== metF – Methylenetetrahydrofolate reductase in Clostridioides difficile ==

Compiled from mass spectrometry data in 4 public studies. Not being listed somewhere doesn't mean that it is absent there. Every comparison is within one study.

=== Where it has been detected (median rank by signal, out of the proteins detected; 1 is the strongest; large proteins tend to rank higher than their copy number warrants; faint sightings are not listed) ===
* spores; rank 290 of 1100 (1 study)
* cultured cells; rank 1100 of 1700 (2 studies, 1000 to 1100)

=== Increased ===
* spores of Clostridioides difficile 630 vs vegetative cells of Clostridioides difficile 630 grown in culture; spores vs vegetative cells: 73-fold (n=3)

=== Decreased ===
* Clostridioides difficile 630 grown anaerobically in mGAM medium; co-culture with Agathobacter rectalis vs mono-culture: 1.6-fold (n=4)